ADA2 – Adenosine deaminase 2, Homo sapiens [Q9NZK5]

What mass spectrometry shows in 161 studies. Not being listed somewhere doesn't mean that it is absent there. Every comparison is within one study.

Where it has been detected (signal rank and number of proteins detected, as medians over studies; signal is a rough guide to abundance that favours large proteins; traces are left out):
* circulating osteoprogenitor cells  rank 420 of 2900 (1 study)
* iPSC-derived microglia  rank 660 of 4800 (4 studies, 180 to 1200)
* vertebra bone marrow  rank 740 of 5400 (1 study)
* blood serum  rank 230 of 480 (2 studies, 220 to 240)
* CD8+ T cell clones  rank 580 of 2800 (1 study)
* pelvis bone marrow  rank 860 of 5500 (1 study)
* vitreous humor  rank 310 of 640 (1 study)
* AML blasts  rank 1000 of 5800 (2 studies)
* monocytes  rank 740 of 2900 (4 studies, 560 to 1700)
* monocytes (Homo sapiens with Zika virus)  rank 790 of 2800 (1 study)
* blood plasma  rank 410 of 750 (8 studies, middle half 360 to 460)
* nasal mucosa  rank 960 of 4000 (1 study)
* monocyte-derived macrophages  rank 960 of 3900 (8 studies, middle half 520 to 1300)
* bone marrow  rank 980 of 3800 (2 studies, 170 to 1800)
* peripheral blood leukemia cells  rank 1200 of 5600 (3 studies, 900 to 1500)
* peripheral blood AML blasts  rank 1200 of 5500 (1 study)
* T cells  rank 1100 of 4200 (2 studies, 1000 to 1100)
* aqueous humor  rank 650 of 1500 (2 studies, 560 to 740)
* pancreatic stroma  rank 1200 of 5300 (1 study)
* cerebrospinal fluid  rank 560 of 1100 (10 studies, middle half 480 to 720)
* iPSC-derived macrophages  rank 1300 of 5300 (3 studies, 380 to 1800)
* skull bone marrow  rank 1200 of 4300 (1 study)
* T-ALL cells  rank 1600 of 7500 (1 study)
* carotid atherosclerotic plaque  rank 1200 of 4400 (1 study)
* pelvis  rank 1400 of 5400 (1 study)
* pleura  rank 1400 of 5500 (1 study)
* low-density neutrophils  rank 1100 of 3100 (1 study)
* AML cells  rank 1400 of 5400 (2 studies, 1200 to 1600)
* CD4+ CAR-T cells  rank 1400 of 5100 (1 study)
* CD8+ CAR-T cells  rank 1700 of 6400 (1 study)
* peripheral blood mononuclear cells  rank 1700 of 5900 (5 studies, 1400 to 2600)
* U1 cells (Homo sapiens with Human immunodeficiency virus 1)  rank 1800 of 6400 (1 study)
* Kasumi-1 cells  rank 1600 of 5000 (2 studies, 900 to 2300)
* monocyte-derived dendritic cells  rank 1000 of 2100 (1 study)
* CD4+CCR6+ T cells  rank 1600 of 5000 (1 study)
* ML-2 cells  rank 1800 of 5800 (1 study)
* exocrine pancreas parenchyma  rank 1800 of 5900 (1 study)
* intermediate monocytes  rank 1500 of 4100 (1 study)
* vertebra  rank 1800 of 5700 (1 study)
* U937 cells  rank 1700 of 4900 (5 studies, 1400 to 2800)
* CD34+ bone marrow cells  rank 1600 of 4100 (1 study)
* MOLT-4 cells  rank 2100 of 6100 (1 study)
* blood neutrophils  rank 1700 of 3800 (9 studies, middle half 1400 to 1900)
* OCI-AML5 cells  rank 2100 of 5900 (1 study)
* neutrophils  rank 1400 of 2900 (5 studies, 650 to 2000)
* bronchoalveolar lavage fluid  rank 1200 of 2000 (3 studies, 1100 to 2800)
* OCI-AML3 cells  rank 2200 of 6000 (1 study)
* skull  rank 1800 of 4200 (2 studies, 1600 to 2100)
* macrophages  rank 1800 of 3600 (2 studies, 1600 to 2000)
* sputum  rank 1500 of 2600 (1 study)
* mobilized peripheral blood CD34+ cells  rank 2800 of 8300 (1 study)
* bone marrow plasma cells  rank 2200 of 4900 (2 studies, 2000 to 2300)
* melanoma  rank 2600 of 7300 (1 study)
* acute myeloid leukemia cells  rank 2000 of 4300 (1 study)
* CD34+ hematopoietic stem/progenitor cells  rank 2800 of 7000 (1 study)
* leukemic stem/progenitor cells  rank 3100 of 7800 (1 study)
* aortic valve  rank 2200 of 3800 (1 study)
* MM.1S cells  rank 2800 of 6400 (6 studies, 2000 to 3200)
* colon mucosa  rank 2500 of 4900 (1 study)
* lung  rank 3400 of 8800 (3 studies, 3200 to 4100)
* Ramos cells  rank 3100 of 6700 (2 studies, 3100 to 3200)
* OCI-AML2 cells  rank 2800 of 5200 (2 studies, 2600 to 3000)
* CD3+ T cells  rank 2200 of 3100 (1 study)
* CD4+ T cells  rank 3400 of 7700 (2 studies, 2900 to 4000)
* colon  rank 3000 of 5800 (2 studies, 2000 to 4100)
* Jurkat cells  rank 3400 of 7500 (9 studies, middle half 3200 to 3800)
* chronic lymphocytic leukemia cells  rank 2400 of 3600 (2 studies, 2100 to 2700)
* MOLT-16 cells  rank 2300 of 3400 (1 study)
* B cells  rank 2800 of 4900 (2 studies, 1200 to 4400)
* MOLM-13 cells  rank 3800 of 7600 (2 studies, 3200 to 4400)
* liver  rank 3400 of 6000 (3 studies, 3100 to 4100)
* MV4-11 cells  rank 3800 of 7000 (4 studies, 2900 to 4900)
* pancreatic tumor  rank 4100 of 8200 (2 studies, 3800 to 4500)
* JJN-3 cells  rank 4300 of 8400 (1 study)
* KG-1 cells  rank 3700 of 6000 (1 study)
* PL-21 cells  rank 3600 of 5700 (1 study)
* TEX cells  rank 4000 of 6800 (1 study)
* colorectal tumor  rank 4900 of 10000 (1 study)
* NCI-H929 cells  rank 5200 of 8500 (1 study)
* liver metastasis  rank 4800 of 7000 (1 study)
* head and neck squamous cell carcinoma tumor  rank 5500 of 9200 (1 study)
* MCF-7 cells  rank 5100 of 7400 (1 study)

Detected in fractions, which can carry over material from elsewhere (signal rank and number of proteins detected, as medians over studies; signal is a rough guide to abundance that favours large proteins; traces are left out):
* blood plasma, depleted of abundant proteins  rank 350 of 2300 (2 studies, 320 to 380)
* blood serum, depleted of abundant proteins  rank 270 of 1100 (1 study)
* MOLM-13 cells, mitochondria  rank 500 of 2100 (1 study)

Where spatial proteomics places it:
* cytosol (UniProt gives secreted)  NCI-H727 cells

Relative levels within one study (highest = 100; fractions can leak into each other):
* Kupffer cells 100, hepatocytes 2
* ML-2 cells 100, OCI-AML5 cells 79, OCI-AML3 cells 75, Kasumi-1 cells 67, down to HEL92.1.7 cells 5
* TALL-104 cells 100, Kasumi-10 cells 57, MOLT-13 cells 51, RPMI-8402 cells 42, down to NALM-6 cells 4

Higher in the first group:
* EBV infection (28 days) vs uninfected, in primary B cells isolated from human peripheral blood and cultured: 1.7-fold (n=3)
* wild-type toxigenic S. Typhi infection at diagnosis vs baseline before infection, in immunodepleted blood plasma of adult volunteers in a typhoid challenge study: 2.7-fold (n=10)
* TWS119 (7 µmol/L) vs DMSO, in chronically stimulated human primary CD8+ T cells expanded in culture: quantified only in TWS119 (n=3)
* 14 days on 2D polystyrene vs day 0, in CD34-positive hematopoietic stem cells from mobilized peripheral blood of healthy donors, expanded in vitro: 2.6-fold (n=4)
* 14 days on 3D PDMS scaffolds vs day 0, in CD34-positive hematopoietic stem cells from mobilized peripheral blood of healthy donors, expanded in vitro: 2.4-fold (n=4)
* wild-type COX4I1 cDNA vs empty vector, in mitochondria isolated from COX4I1-knockout human MOLM-13 leukemia cells: 1.7-fold (n=3)
* DOT1L inhibitor vs DMSO, in human OCI-Ly8 diffuse large B cell lymphoma cells: 1.9-fold (n=4)
* DOT1L inhibitor plus EZH2 inhibitor vs DMSO, in human OCI-Ly8 diffuse large B cell lymphoma cells: 2.6-fold (n=4)
* CTCF degradation by IAA (48 h) vs untreated, in human SEM B-cell acute lymphoblastic leukemia cells carrying an auxin-inducible degron on CTCF: 1.8-fold (n=3)
* reconditioning with whole blood vs decellularized, in tissue-engineered human veins: 4.8-fold (n=15)

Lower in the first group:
* TGS1 knockdown vs control shRNA, in human acute myeloid leukaemia cells: 2.8-fold (n=3)
* term vs second trimester gestation, in extracellular vesicles isolated from human amniotic fluid: 6.2-fold (n=6)
* EBV infection (2 days) vs uninfected, in primary B cells isolated from human peripheral blood and cultured: 2.2-fold (n=3)
* EBV infection (4 days) vs uninfected, in primary B cells isolated from human peripheral blood and cultured: 1.4-fold (n=3)
* colorectal cancer tumor vs adjacent normal tissue, in colon tissue from colorectal cancer patients: 2.7-fold (n=45)
* neoplastic parenchyma vs histologically healthy acinar parenchyma, in microdissected parenchymal regions of pancreas from pancreatic ductal adenocarcinoma patients: 2.3-fold (n=9)
* day 1 vs day 0 of neuronal differentiation, in H9 human embryonic stem cells differentiating into induced neurons by NGN2 induction: 1.7-fold (n=2)
* day 2 vs day 0 of neuronal differentiation, in H9 human embryonic stem cells differentiating into induced neurons by NGN2 induction: 1.5-fold (n=2)
* M1 macrophages vs monocytes, in monocyte-derived myeloid cells from healthy human blood donors vs monocytes from healthy human blood donors: 3.1-fold (n=3)
* M2 macrophages vs monocytes, in monocyte-derived myeloid cells from healthy human blood donors vs monocytes from healthy human blood donors: 3.4-fold (n=3)
* stimulation (anti-CD3/CD28, IL-12, IL-18, 18 h) vs IL-2 only, in IL-2 expanded human MAIT cells isolated from blood and cultured: 1.7-fold (n=4)
* CAF-induced MDSC vs immature dendritic cells, in monocyte-derived myeloid cells from healthy human blood donors: 1.9-fold (n=3)
* periprosthetic joint infection vs non-infectious arthroplasty failure, in sonicate fluid from arthroplasty components removed at revision surgery from people: 2.3-fold (n=24)
* chronic vs acute stimulation at day 6, in in vitro stimulated primary human T cells: 7.7-fold (n=3)
* chronic vs acute stimulation at day 8, in in vitro stimulated primary human T cells: 7.5-fold (n=3)
* prostratin vs untreated, in human U937 promonocytic cells: 1.4-fold (n=3)

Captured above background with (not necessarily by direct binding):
* nanoparticle set A enrichment vs no nanoparticles, in human cerebrospinal fluid peptides in the flow-through of mixed-mode anion exchange glycopeptide enrichment: 8.4-fold (n=2)
* nanoparticle set B enrichment vs no nanoparticles, in human cerebrospinal fluid peptides in the flow-through of mixed-mode anion exchange glycopeptide enrichment: 14-fold (n=2)

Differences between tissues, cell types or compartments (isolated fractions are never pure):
* heparin cation exchange peak vs protein extract, in guanidine-HCl extracts of thoracic aortic aneurysm tissue from patients: 9-fold higher (n=4)
* monocytes vs CD8+ T cells, in Homo sapiens: quantified only in Monocytes (n=4)